QCR7-2 (Cytochrome b-c1 complex subunit 7-2, mitochondrial), Arabidopsis thaliana

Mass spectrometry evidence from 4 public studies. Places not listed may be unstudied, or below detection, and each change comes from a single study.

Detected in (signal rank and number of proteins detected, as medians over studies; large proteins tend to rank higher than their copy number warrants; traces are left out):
• cultured cells  rank 49 of 2800 (1 study)
• cell suspension culture  rank 590 of 4800 (1 study)

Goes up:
• snap33-1 mutant vs wild type — 12-day-old Arabidopsis thaliana seedlings — 3× (n=3)

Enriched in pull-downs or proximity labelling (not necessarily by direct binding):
• MTF BirA mitochondrial pull-down vs wild-type control pull-down — streptavidin pull-downs of mitochondria from Arabidopsis thaliana root cell cultures — 2.2× (n=3)
• mRACE pull-down of MTF-labelled mitochondria vs wild-type negative control, root cultures — mRACE affinity purifications from Arabidopsis thaliana root cultures — 2× (n=3)